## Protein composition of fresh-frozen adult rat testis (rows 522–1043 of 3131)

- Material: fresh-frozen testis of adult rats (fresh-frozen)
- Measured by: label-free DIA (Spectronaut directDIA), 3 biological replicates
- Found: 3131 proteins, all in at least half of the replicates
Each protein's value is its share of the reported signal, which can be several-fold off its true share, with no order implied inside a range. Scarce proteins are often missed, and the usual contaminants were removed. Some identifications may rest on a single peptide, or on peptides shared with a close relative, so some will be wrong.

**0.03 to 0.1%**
gene_name	protein_name
Abcf1	ATP-binding cassette sub-family F member 1
Abracl	
Aco1	Aconitase 1
Actr2	Actin-related protein 2
Adh1	Alcohol dehydrogenase 1
Ahcyl2	Adenosylhomocysteinase-like 2
Aldh18a1	Delta-1-pyrroline-5-carboxylate synthase
Anp32a	Acidic leucine-rich nuclear phosphoprotein 32 family member A
Anxa1	Annexin A1
Art3	NAD(P)(+)--arginine ADP-ribosyltransferase
Asns	Asparagine synthetase [glutamine-hydrolyzing]
Atp5mpl	ATP synthase subunit ATP5MPL, mitochondrial
Atp6v1a	V-type proton ATPase catalytic subunit A
Banf1	Barrier-to-autointegration factor
Bspry	B box and SPRY domain-containing protein
Cacybp	Calcyclin-binding protein
Cby2	Protein chibby homolog 2
Clgn	Calmegin
Clu	Clusterin
Copa	Coatomer subunit alpha
Cyb5a	Cytochrome b5
Cyb5r3	NADH-cytochrome b5 reductase 3
Dazap1	DAZ-associated protein 1
Dctn2	Dynactin subunit 2
Ddx4	RNA helicase
Decr1	2,4-dienoyl-CoA reductase [(3E)-enoyl-CoA-producing], mitochondrial
Dhx9	ATP-dependent RNA helicase A
Dnajc3	DnaJ homolog subfamily C member 3
Drap1	Dr1-associated corepressor
Dync1h1	Cytoplasmic dynein 1 heavy chain 1
Dynll2	Dynein light chain 2, cytoplasmic
Eif2s1	Eukaryotic translation initiation factor 2 subunit 1
Elavl1	ELAV-like protein 1
Elob-ps4	Elongin B, pseduogene 4
ENSRNOG00000066942	
Eprs1	Bifunctional glutamate/proline--tRNA ligase
Ewsr1	RNA-binding protein EWS
Fdps	Farnesyl pyrophosphate synthase
Fetub	Fetuin-B
Fga	Fibrinogen alpha chain
Fgg	Fibrinogen gamma chain
Fth1	
Fxr1	RNA-binding protein FXR1
Gk2	glycerol kinase
Got2	Aspartate aminotransferase, mitochondrial
Gpd1	Glycerol-3-phosphate dehydrogenase [NAD(+)], cytoplasmic
Gpd2	Glycerol-3-phosphate dehydrogenase, mitochondrial
H1-0	Histone H1.0
Hao2	2-Hydroxyacid oxidase 2
Hk1	hexokinase
Hnrnpa1	Heterogeneous nuclear ribonucleoprotein A1
Hnrnpab	Heterogeneous nuclear ribonucleoprotein A/B
Hsd11b1	11-beta-hydroxysteroid dehydrogenase 1
Hsd3b6	3 beta-hydroxysteroid dehydrogenase/Delta 5-->4-isomerase type 4
Impa1	Inositol-1-monophosphatase
Kars1	Lysine--tRNA ligase
Lap3	Cytosol aminopeptidase
Lcp1	Lymphocyte cytosolic protein 1
Lgals3	Galectin-3
Lmnb1	Lamin-B1
LOC100361008	Cytochrome c oxidase subunit 5A, mitochondrial
Lrrc46	Leucine-rich repeat-containing protein 46
Macroh2a1	Core histone macro-H2A.1
Manf	Mesencephalic astrocyte-derived neurotrophic factor
Map1lc3b	Microtubule-associated protein 1 light chain 3 beta
Mapk3	Mitogen-activated protein kinase 3
Mapre1	Microtubule-associated protein RP/EB family member 1
Mapre3	Microtubule-associated protein RP/EB family member 3
Mlec	Malectin
Ndufs3	NADH dehydrogenase [ubiquinone] iron-sulfur protein 3, mitochondrial
Ndufv1	NADH dehydrogenase [ubiquinone] flavoprotein 1, mitochondrial
Ndufv2	NADH dehydrogenase [ubiquinone] flavoprotein 2, mitochondrial
Nt5c1b	5'-nucleotidase, cytosolic IB
Nudc	Nuclear migration protein nudC
Nutf2	Nuclear transport factor 2
Otub1	Ubiquitin thioesterase OTUB1
P01836	Ig kappa chain C region, A allele
Pabpn1	Polyadenylate-binding protein 2
Pbp2	Phosphatidylethanolamine binding protein 2
Pcna	Proliferating cell nuclear antigen
Pdcd6ip	Programmed cell death 6-interacting protein
Pdha1	Pyruvate dehydrogenase E1 component subunit alpha
Pdilt	Protein disulfide-isomerase-like protein of the testis
Pea15	Astrocytic phosphoprotein PEA-15
Pgls	6-phosphogluconolactonase
Piwil1	Piwi-like RNA-mediated gene silencing 1
Pmpcb	Mitochondrial-processing peptidase subunit beta
Prelp	Prolargin
Prkar1a	cAMP-dependent protein kinase type I-alpha regulatory subunit
Prnd	Prion-like protein doppel
Psap	Prosaposin
Psma5	Proteasome subunit alpha type
Psma8	Proteasome subunit alpha type
Psmb5	Proteasome subunit beta
Psmb6	Proteasome subunit beta type-6
Psmd1	26S proteasome non-ATPase regulatory subunit 1
Psmd11	26S proteasome non-ATPase regulatory subunit 11
Psmd12	26S proteasome non-ATPase regulatory subunit 12
Psmd2	26S proteasome non-ATPase regulatory subunit 2
Psmd8	26S proteasome non-ATPase regulatory subunit 8
Psme1	Proteasome activator complex subunit 1
Qdpr	Dihydropteridine reductase
Rab18	Ras-related protein Rab-18
Rab1A	Ras-related protein Rab-1A
Rad50	DNA repair protein RAD50
Rala	Ras-related protein Ral-A
Rbbp4	
Rbp1	Retinol-binding protein 1
Rdh11	NADP-retinol dehydrogenase
Rnpep	Aminopeptidase B
Rplp1	Large ribosomal subunit protein P1
Rps27l	Small ribosomal subunit protein eS27-like
RT1-A2	
Rtcb	RNA-splicing ligase RtcB homolog
Ruvbl1	RuvB-like 1
Ruvbl2	RuvB-like helicase
Sar1b	Small COPII coat GTPase SAR1B
Sdha	Succinate dehydrogenase [ubiquinone] flavoprotein subunit, mitochondrial
Sdhb	Succinate dehydrogenase [ubiquinone] iron-sulfur subunit, mitochondrial
Sil1	Nucleotide exchange factor SIL1
Skp1	S-phase kinase-associated protein 1
Slc3a2	Amino acid transporter heavy chain SLC3A2
Snrpg	Small nuclear ribonucleoprotein G
Spaca3	Sperm acrosome membrane-associated protein 3
Spata6	Spermatogenesis-associated protein 6
Sptan1	Spectrin alpha chain, non-erythrocytic 1
Stk39	STE20/SPS1-related proline-alanine-rich protein kinase
Sub1	Activated RNA polymerase II transcriptional coactivator p15
Taldo1	Transaldolase
Tex101	Testis expressed 101
Tomm34	Mitochondrial import receptor subunit TOM34
Tuba8	Tubulin alpha-8 chain
Txnrd3	thioredoxin-disulfide reductase (NADPH)
U2af2	Splicing factor U2AF subunit
Ube2l3	E2 ubiquitin-conjugating enzyme
Ube2m	Charged multivesicular body protein 2A
Vat1	Synaptic vesicle membrane protein VAT-1 homolog
Vps35	Vacuolar protein sorting-associated protein 35
Ybx1	Y-box-binding protein 1
Zmpste24	CAAX prenyl protease

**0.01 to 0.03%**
gene	protein_name
AABR07016623.1	Large ribosomal subunit protein eL28
Aamdc	Mth938 domain-containing protein
Aamp	Angio-associated, migratory cell protein
Aars1	Alanine--tRNA ligase, cytoplasmic
Abcd3	ATP-binding cassette sub-family D member 3
Abhd14b	Putative protein-lysine deacylase ABHD14B
Acaa1a	3-ketoacyl-CoA thiolase A, peroxisomal
Acad9	Complex I assembly factor ACAD9, mitochondrial
Acadvl	Very long-chain specific acyl-CoA dehydrogenase, mitochondrial
Acat1	Acetyl-CoA acetyltransferase, mitochondrial
Acat2	Acetyl-CoA acetyltransferase, cytosolic
Acsf2	Medium-chain acyl-CoA ligase ACSF2, mitochondrial
Acss2	Propionate--CoA ligase
Actg1	Actin, cytoplasmic 2
Actr1a	Alpha-centractin
Actr3	Actin-related protein 3
Aimp1	Aminoacyl tRNA synthetase complex-interacting multifunctional protein 1
Akap3	A-kinase anchoring protein 3
Akr1b10	aldose reductase
Akr1b8	
Alad	Delta-aminolevulinic acid dehydratase
Aldh7a1	Alpha-aminoadipic semialdehyde dehydrogenase
Anxa11	Annexin
Ap1b1	AP complex subunit beta
Ap2a2	AP-2 complex subunit alpha-2
Ap2m1	AP-2 complex subunit mu
Api5	Apoptosis inhibitor 5
Apoa4	Apolipoprotein A-IV
Apoh	
Aprt	Adenine phosphoribosyltransferase
Arcn1	Coatomer subunit delta
Arf4	ADP-ribosylation factor 4
Arhgef6	Rho guanine nucleotide exchange factor 6
Arl1	ADP-ribosylation factor-like protein 1
Arl6ip1	ADP-ribosylation factor like GTPase 6 interacting protein 1
Arl8b	ADP-ribosylation factor-like protein 8B
Armc12	Armadillo repeat containing 12
Armt1	Damage-control phosphatase ARMT1
Arpc3	Actin-related protein 2/3 complex subunit 3
Arpp19	cAMP-regulated phosphoprotein 19
Atl2	Atlastin GTPase 2
Atl3	Atlastin GTPase 3
Atp1a1	Sodium/potassium-transporting ATPase subunit alpha-1
Atp2a2	Sarcoplasmic/endoplasmic reticulum calcium ATPase 2
Atp2a3	Sarcoplasmic/endoplasmic reticulum calcium ATPase 3
Atp5f1e	ATP synthase F(1) complex subunit epsilon, mitochondrial
Atp5mg	ATP synthase F(0) complex subunit g, mitochondrial
Atp5pd	ATP synthase peripheral stalk subunit d, mitochondrial
Atp5pf	ATP synthase peripheral stalk subunit F6, mitochondrial
Atp6v1b2	V-type proton ATPase subunit B, brain isoform
B2m	Beta-2-microglobulin
Bag6	Large proline-rich protein BAG6
Baiap2	BAR/IMD domain-containing adapter protein 2
Bcap31	B-cell receptor-associated protein
Bckdha	2-oxoisovalerate dehydrogenase subunit alpha, mitochondrial
Bdh1	D-beta-hydroxybutyrate dehydrogenase, mitochondrial
Bgn	Biglycan
Blmh	Bleomycin hydrolase
Blvrb	
Bpnt1	3'(2'),5'-bisphosphate nucleotidase 1
Bsg	Basigin
Btf3	Transcription factor BTF3
Bub3	BUB3 mitotic checkpoint protein
Bzw1	eIF5-mimic protein 2
Calb1	Calbindin
Calb2	Calretinin
Camk4	Calcium/calmodulin-dependent protein kinase type IV
Cavin1	Caveolae-associated protein 1
Cbr1l2	Carbonyl reductase (NADPH)
Ccdc136	Coiled-coil domain containing 136
Cdc42	Cell division control protein 42 homolog
Cdv3	Protein CDV3 homolog
Ckb	Creatine kinase B-type
Clta	Clathrin light chain A
Cmpk1	UMP-CMP kinase
Cndp2	Cytosolic non-specific dipeptidase
Copb1	Coatomer subunit beta
Cops3	COP9 signalosome complex subunit 3
Cops4	COP9 signalosome complex subunit 4
Cops8	COP9 signalosome complex subunit 8
Coro1b	Coronin
Cotl1	Coactosin-like protein
Cox6a1	Cytochrome c oxidase subunit 6A1, mitochondrial
Cox6b2	Cytochrome c oxidase subunit 6B2
Cp	Ceruloplasmin
Crip1	Cysteine-rich protein 1
Crmp1	Dihydropyrimidinase-related protein 1
Csnk1a1	non-specific serine/threonine protein kinase
Csnk2b	Casein kinase II subunit beta
Csrp1	Cysteine and glycine-rich protein 1
Cst8	Cystatin-8
Cstb	Cystatin-B
Cttn	Src substrate cortactin
Cul3	Cullin-3
Cyp51a1	Lanosterol 14-alpha demethylase
Ddb1	Damage-specific DNA binding protein 1
Ddx1	ATP-dependent RNA helicase DDX1
Ddx39b	Spliceosome RNA helicase Ddx39b
Ddx3x	RNA helicase
Ddx6	Probable ATP-dependent RNA helicase DDX6
Dhrs7	Dehydrogenase/reductase 7
Dnah12	Dynein axonemal heavy chain 12
Dnaja2	DnaJ homolog subfamily A member 2
Dnajb11	DnaJ homolog subfamily B member 11
Dnm1	Dynamin-1
Dnm2	dynamin GTPase
Dnph1	5-hydroxymethyl-dUMP N-hydrolase
Dpep3	Dipeptidase 3
Dync1i2	Cytoplasmic dynein 1 intermediate chain 2
Dynll1	Dynein light chain 1, cytoplasmic
Dynlrb2	Dynein light chain roadblock
Ech1	Delta(3,5)-Delta(2,4)-dienoyl-CoA isomerase, mitochondrial
Echs1	Enoyl-CoA hydratase, mitochondrial
Eef1a2	Elongation factor 1-alpha 2
Eif2s2	
Eif3b	Eukaryotic translation initiation factor 3 subunit B
Eif3c	Eukaryotic translation initiation factor 3 subunit C
Eif3d	Eukaryotic translation initiation factor 3 subunit D
Eif3f	Eukaryotic translation initiation factor 3 subunit F
Eif3h	Eukaryotic translation initiation factor 3 subunit H
Eif3i	Eukaryotic translation initiation factor 3 subunit I
Eif3k	Eukaryotic translation initiation factor 3 subunit K
Eif4e	Eukaryotic translation initiation factor 4E
Eif4g1	Eukaryotic translation initiation factor 4 gamma 1
Eif4h	Eukaryotic translation initiation factor 4H
Eif5	Eukaryotic translation initiation factor 5
Eif6	Eukaryotic translation initiation factor 6
Entpd2	Ectonucleoside triphosphate diphosphohydrolase 2
Erh	Enhancer of rudimentary homolog
Erlin2	Erlin-2
Erp44	
Espn	Espin
Etf1	Eukaryotic peptide chain release factor subunit 1
Etfb	Electron transfer flavoprotein subunit beta
Etfdh	Electron transfer flavoprotein-ubiquinone oxidoreductase, mitochondrial
Fam107b	Protein FAM107B
Farsa	Phenylalanine--tRNA ligase alpha subunit
Fbl	rRNA 2'-O-methyltransferase fibrillarin
Fdft1	Squalene synthase
Fkbp2	peptidylprolyl isomerase
Fkbp3	peptidylprolyl isomerase
Flna	
Fubp1	Far upstream element-binding protein 1
Galk1	Galactokinase
Gamt	Guanidinoacetate N-methyltransferase
Ganab	Glucosidase II alpha subunit
Gapdhs	Glyceraldehyde-3-phosphate dehydrogenase, testis-specific
Gc	
Gclm	Glutamate--cysteine ligase regulatory subunit
Get3	ATPase Get3
Glod4	Glyoxalase domain-containing protein 4
Glud1	Glutamate dehydrogenase 1, mitochondrial
Gmps	GMP synthase [glutamine-hydrolyzing]
Gnb1	Guanine nucleotide-binding protein G(I)/G(S)/G(T) subunit beta-1
Gnb2	Guanine nucleotide-binding protein G(I)/G(S)/G(T) subunit beta-2
Gnpda1	Glucosamine-6-phosphate isomerase
Got1	Aspartate aminotransferase, cytoplasmic
Grpel1	GrpE protein homolog 1, mitochondrial
Gsn	Gelsolin
Gspt1	G1 to S phase transition 1
Gsta1	Glutathione S-transferase alpha-1
Gsta6	Glutathione S-transferase A6
Gsto1	Glutathione S-transferase omega-1
Gykl1	glycerol kinase
Hacd3	Very-long-chain (3R)-3-hydroxyacyl-CoA dehydratase
Hars1	Histidine--tRNA ligase, cytoplasmic
Hdgf	Hepatoma-derived growth factor
Hibadh	3-hydroxyisobutyrate dehydrogenase, mitochondrial
Hmox2	Heme oxygenase 2
Hoga1	4-hydroxy-2-oxoglutarate aldolase, mitochondrial
Hsbp1	Heat shock factor-binding protein 1
Hspb9	Heat shock protein family B (small) member 9
Iah1	Isoamyl acetate-hydrolyzing esterase 1 homolog
Idh2	Isocitrate dehydrogenase [NADP], mitochondrial
Idh3a	Isocitrate dehydrogenase [NAD] subunit alpha, mitochondrial
Idh3B	Isocitrate dehydrogenase [NAD] subunit beta, mitochondrial
Igh-1a	Ig gamma-2B chain C region
Igtp	Interferon gamma induced GTPase
Ilf2	Interleukin enhancer-binding factor 2
Ilf3	Interleukin enhancer-binding factor 3
Insl6	Insulin-like peptide INSL6
Itpa	Inosine triphosphate pyrophosphatase
Itpr1	Inositol 1,4,5-trisphosphate-gated calcium channel ITPR1
Khdrbs1	KH domain-containing, RNA-binding, signal transduction-associated protein 1
Khsrp	Far upstream element-binding protein 2
Kpna4	Karyopherin subunit alpha 4
Lamp1	Lysosome-associated membrane glycoprotein 1
Lamp2	Lysosome-associated membrane glycoprotein 2
LOC134484068	Testis-specific gene A8 protein-like
Lonp1	Lon protease homolog, mitochondrial
Lpp	Lipoma-preferred partner homolog
Lrpap1	Alpha-2-macroglobulin receptor-associated protein
Lrpprc	Leucine-rich PPR motif-containing protein, mitochondrial
Lrrc47	Leucine rich repeat containing 47
Lsm3	U6 snRNA-associated Sm-like protein LSm3
Lta4h	Leukotriene A-4 hydrolase
Lypd4	Ly6/Plaur domain containing 4
Lzic	Protein LZIC
Lztfl1	Leucine zipper transcription factor-like protein 1
Map1b	Microtubule-associated protein 1B
Map4	Microtubule-associated protein
Mapk1	Mitogen-activated protein kinase 1
Matr3	Matrin-3
Mesd	LRP chaperone MESD
Mien1	Migration and invasion enhancer 1
Mpc2	Mitochondrial pyruvate carrier 2
Mpi	Mannose-6-phosphate isomerase
Mtarc2	Mitochondrial amidoxime reducing component 2
Mthfd1	C-1-tetrahydrofolate synthase, cytoplasmic
Mtrex	Mtr4 exosome RNA helicase
Mycbp	Myc binding protein
Mydgf	Myeloid-derived growth factor
Myef2	Myelin expression factor 2
Myh1	Uncharacterized protein
Myl9	Myosin light chain 9
Naca	Nascent polypeptide associated complex subunit alpha
Nae1	NEDD8-activating enzyme E1 regulatory subunit
Nap1l4	Nucleosome assembly protein 1-like 4
Ndufa10	NADH dehydrogenase [ubiquinone] 1 alpha subcomplex subunit 10, mitochondrial
Ndufa13	NADH dehydrogenase [ubiquinone] 1 alpha subcomplex subunit 13
Ndufa6	NADH dehydrogenase [ubiquinone] 1 alpha subcomplex subunit 6
Ndufb5	NADH dehydrogenase [ubiquinone] 1 beta subcomplex subunit 5, mitochondrial
Ndufb9	NADH dehydrogenase [ubiquinone] 1 beta subcomplex subunit 9
Ndufc2	
Ndufs2	NADH dehydrogenase [ubiquinone] iron-sulfur protein 2, mitochondrial
Nenf	Neudesin
Nid1	Nidogen 1
Nit1	Deaminated glutathione amidase
Nnt	NAD(P) transhydrogenase, mitochondrial
Npm3	Nucleoplasmin-3
Nsfl1c	NSFL1 cofactor p47
Nup85	Nuclear pore complex protein Nup85
Ogdh	2-oxoglutarate dehydrogenase complex component E1
Ola1	Obg-like ATPase 1
Oscp1	Protein OSCP1
P56571	ES1 protein homolog, mitochondrial
Pafah1b3	Platelet-activating factor acetylhydrolase IB subunit alpha1
Paics	Bifunctional phosphoribosylaminoimidazole carboxylase/phosphoribosylaminoimidazole succinocarboxamide synthetase
Paip1	Polyadenylate-binding protein-interacting protein 1
Pbk	PDZ binding kinase
Pcmt1	Protein-L-isoaspartate(D-aspartate) O-methyltransferase
Pdap1	28 kDa heat- and acid-stable phosphoprotein
Pdcd5	Programmed cell death protein 5
Pdha2	Pyruvate dehydrogenase E1 component subunit alpha, testis-specific form, mitochondrial
Pepd	Xaa-Pro dipeptidase
Pfdn2	Prefoldin subunit 2
Pgm1	
Pgm2l1	Phosphoglucomutase 2-like 1
Piwil2	Piwi-like protein 2
Plec	Plectin
Ppid	Peptidyl-prolyl cis-trans isomerase D
Ppme1	Protein phosphatase methylesterase 1
Ppp1cb	Serine/threonine-protein phosphatase PP1-beta catalytic subunit
Ppp2r1a	Protein phosphatase 2 scaffold subunit A alpha
Ppp2r1b	Serine/threonine-protein phosphatase 2A 65 kDa regulatory subunit A beta isoform
Ppp4r1	Serine/threonine-protein phosphatase 4 regulatory subunit 1
Ppt1	Palmitoyl-protein thioesterase 1
Prdx4	Peroxiredoxin-4
Prmt1	Protein arginine N-methyltransferase 1
Psmb2	Proteasome subunit beta type-2
Psmb3	Proteasome subunit beta type-3
Psmb4	Proteasome subunit beta type-4
Psmc1	26S proteasome regulatory subunit 4
Psmc2	26S proteasome regulatory subunit 7
Psmc4	26S proteasome regulatory subunit 6B
Psmc5	26S proteasome regulatory subunit 8
Psmd13	26S proteasome non-ATPase regulatory subunit 13
Psmd14	Proteasome (Prosome, macropain) 26S subunit, non-ATPase, 14
Psmd3	
Psmd4	
Psmd6	26S proteasome non-ATPase regulatory subunit 6
Psme2	Proteasome activator complex subunit 2
Pspc1	Paraspeckle component 1
Ptbp2	Polypyrimidine tract-binding protein 2
Ptpmt1	Phosphatidylglycerophosphatase and protein-tyrosine phosphatase 1
Pygm	Alpha-1,4 glucan phosphorylase
Rab6a	Ras-related protein Rab-6A
Rad23b	UV excision repair protein RAD23 homolog B
Rangap1	Ran GTPase-activating protein 1
Rap1b	Ras-related protein Rap-1b
Rars1	Arginine--tRNA ligase, cytoplasmic
Rasal2	RAS protein activator like 2
Rbm14	RNA-binding protein 14
Rbmx	RNA-binding motif protein, X chromosome
Rbmxl2	
Rcn1	Reticulocalbin-1
Recql	ATP-dependent DNA helicase Q1
Rexo2	Oligoribonuclease, mitochondrial
Rlc-a	Myosin regulatory light chain RLC-A
Rpl30	Large ribosomal subunit protein eL30
Rpl37a	Large ribosomal subunit protein eL43
Rpn2	Dolichyl-diphosphooligosaccharide--protein glycosyltransferase subunit 2
Rps10	Small ribosomal subunit protein eS10
Rps15	Small ribosomal subunit protein uS19
Rps24	Small ribosomal subunit protein eS24
Rps26	Small ribosomal subunit protein eS26
Rtraf	RNA transcription, translation and transport factor protein
S100a6	Protein S100-A6
Sae1	SUMO-activating enzyme subunit 1
Safb	Scaffold attachment factor B
Samm50	Sorting and assembly machinery component 50 homolog
Sap18	Histone deacetylase complex subunit SAP18
Sars1	Serine--tRNA ligase, cytoplasmic
Scarb2	Lysosome membrane protein 2
Sec14l2	SEC14-like lipid binding 2
Sec31a	Protein transport protein Sec31A
Sephs2	
Septin2	Septin-2
Serbp1	SERPINE1 mRNA-binding protein 1
Serpinh1	
Set	Protein SET
Sf3b2	Splicing factor 3b, subunit 2
Sfn	Stratifin
Sh3glb1	Endophilin-B1
Shmt2	Serine hydroxymethyltransferase
Slc25a1	Tricarboxylate transport protein, mitochondrial
Slc25a11	Mitochondrial 2-oxoglutarate/malate carrier protein
Slc25a20	Mitochondrial carnitine/acylcarnitine carrier protein
Slc27a1	long-chain-fatty-acid--CoA ligase
Snd1	Staphylococcal nuclease domain-containing protein 1
Snrpb/Snrpn	Small nuclear ribonucleoprotein-associated protein B
Snrpb2	Small nuclear ribonucleoprotein polypeptide B2
Snrpe	
Snx3	Sorting nexin-3
Sord	Sorbitol dehydrogenase
Spam1	Hyaluronidase PH-20
Spata18	Mitochondria-eating protein
Spcs2	Signal peptidase complex subunit 2
Sptbn1	Spectrin beta chain
Sqor	Sulfide:quinone oxidoreductase, mitochondrial
Srm	Spermidine synthase
Srsf5	Serine/arginine-rich splicing factor 5
Ssb	Small RNA binding exonuclease protection factor La
Ssna1	SS nuclear autoantigen 1
St6galnac2	
Stim1	Stromal interaction molecule 1
Stom	Stomatin
Strap	Serine-threonine kinase receptor-associated protein
Stt3a	Dolichyl-diphosphooligosaccharide--protein glycosyltransferase subunit STT3A
Sugt1	Protein SGT1 homolog
Sumo1	Small ubiquitin-related modifier 1
Surf4	Surfeit locus protein 1
Sypl1	Synaptophysin-like 1
Tagln	Transgelin
Tbcb	Tubulin-folding cofactor B
Tfg	Trafficking from ER to golgi regulator
Tgm2	Protein-glutamine gamma-glutamyltransferase 2
Tmed10	Transmembrane emp24 domain-containing protein 10
Tmed4	Transmembrane p24 trafficking protein 4
Tmed7	Transmembrane emp24 domain-containing protein 7
Tmx1	Thioredoxin-related transmembrane protein 1
Tomm70	Mitochondrial import receptor subunit TOM70
Tpm3	Tropomyosin alpha-3 chain
Tpp1	Tripeptidyl-peptidase 1
Tpt1	Translationally-controlled tumor protein
Tra2b	Transformer-2 protein homolog beta
Trim36	Tripartite motif-containing 36
Tsks	Testis-specific serine kinase substrate
Tuba1c	Tubulin alpha-1C chain
Tuba4a	Tubulin alpha-4A chain
Tubb4a	
Twf1	Twinfilin-1
Txndc12	Thioredoxin domain-containing protein 12
Txnl1	Thioredoxin-like protein 1
Uchl3	Ubiquitin carboxyl-terminal hydrolase isozyme L3
Ufd1	Ubiquitin recognition factor in ER-associated degradation protein 1
Ufl1	E3 UFM1-protein ligase 1
Ugp2	UTP--glucose-1-phosphate uridylyltransferase
Ugt1a7c	
Uqcr10	Complex III subunit 9
Uqcrh	Cytochrome b-c1 complex subunit 6, mitochondrial
Uqcrq	Cytochrome b-c1 complex subunit 8
Uso1	General vesicular transport factor p115
Usp14	Ubiquitin carboxyl-terminal hydrolase
Vars1	Valine--tRNA ligase
Wars1	Tryptophan--tRNA ligase, cytoplasmic
Wdr54	WD repeat domain 54
Xpo1	Exportin-1
Ywhag	14-3-3 protein gamma
Zmynd10	Zinc finger MYND domain-containing protein 10
Zng1	Zinc-regulated GTPase metalloprotein activator 1
Zpbp	Zona pellucida binding protein